Arabidopsis thaliana SPS2, Probable sucrose-phosphate synthase 2

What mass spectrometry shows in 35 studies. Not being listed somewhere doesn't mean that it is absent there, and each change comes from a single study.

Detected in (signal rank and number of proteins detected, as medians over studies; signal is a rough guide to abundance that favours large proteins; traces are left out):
* mature pollen — no. 950 of 3700 (1 study)
* cell suspension culture — no. 1200 of 4800 (1 study)
* seedling (Arabidopsis thaliana with Actinacidiphila cocklensis) — no. 900 of 2400 (1 study)
* cultured cells — no. 1300 of 3500 (3 studies, 1200 to 1300)
* seedling (Arabidopsis thaliana with Actinacidiphila bryophytorum) — no. 1100 of 2400 (1 study)
* shoot — no. 1800 of 5200 (4 studies, 1700 to 4100)
* whole plant — no. 2000 of 5600 (4 studies, 1300 to 2300)
* seedling — no. 1700 of 4100 (12 studies, middle half 1300 to 1900)
* root — no. 2200 of 6600 (5 studies, 520 to 2700)
* leaf — no. 1600 of 3000 (2 studies, 1200 to 2000)
* rosette — no. 2100 of 4000 (2 studies, 1500 to 2600)
* seed — no. 5200 of 7800 (1 study)

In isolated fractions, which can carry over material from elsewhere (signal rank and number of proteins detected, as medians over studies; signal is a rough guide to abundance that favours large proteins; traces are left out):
* chloroplasts — no. 820 of 3700 (1 study)
* cell suspension culture, soluble fraction — no. 1100 of 6000 (1 study)

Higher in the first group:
* nitrogen starvation vs control with nitrogen, in atg7 knockout [Arabidopsis thaliana plants]: 1.6-fold (n=4)
* nitrogen starvation vs control with nitrogen, in atg8 nine-gene mutant [Arabidopsis thaliana plants]: 1.7-fold (n=4)

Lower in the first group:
* pNHP2 line vs wild type [leaves of 28-day-old Arabidopsis thaliana plants]: 1.6-fold (n=3)

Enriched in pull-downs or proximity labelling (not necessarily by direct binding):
* AHA-labelled click enrichment vs no-AHA control [click-enriched newly synthesized proteins from Arabidopsis thaliana seedlings]: 2.4-fold (n=4)

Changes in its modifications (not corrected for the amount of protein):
* S127 and/or S131 phosphorylation (Q9FY54): phosphate vs phosphate-starved [Arabidopsis thaliana suspension cell cultures]: 3.1-fold lower (n=4)
* S693 phosphorylation (Q9FY54): phosphate vs phosphate-starved [Arabidopsis thaliana suspension cell cultures]: 47-fold higher (n=4)
* S693 phosphorylation (Q9FY54): phosphate vs phosphite [Arabidopsis thaliana suspension cell cultures]: 11-fold higher (n=3)
* S713 phosphorylation (Q9FY54): phosphate vs phosphate-starved [Arabidopsis thaliana suspension cell cultures]: 5.7-fold lower (n=4)
* S713 phosphorylation (Q9FY54): phosphite vs phosphate-starved [Arabidopsis thaliana suspension cell cultures]: 3.3-fold lower (n=3)